## crygmx Crygmx protein in Danio rerio [Q5XTN0]

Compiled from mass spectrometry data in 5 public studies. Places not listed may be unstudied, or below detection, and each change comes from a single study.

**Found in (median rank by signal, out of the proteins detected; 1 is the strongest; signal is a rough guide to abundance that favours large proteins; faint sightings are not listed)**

eye: #12 of 1700 (2 studies, 10 to 15)
embryo: #300 of 1500 (1 study)
larva: #400 of 1300 (1 study)

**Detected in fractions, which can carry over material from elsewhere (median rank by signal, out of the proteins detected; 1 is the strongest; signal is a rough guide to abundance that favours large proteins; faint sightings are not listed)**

lens, cortex: #6 of 1600 (1 study)
lens, nucleus: #18 of 1500 (1 study)

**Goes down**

deyolked whole zebrafish larvae | eif2b3 knockout vs wild type | 2.6-fold (n=3)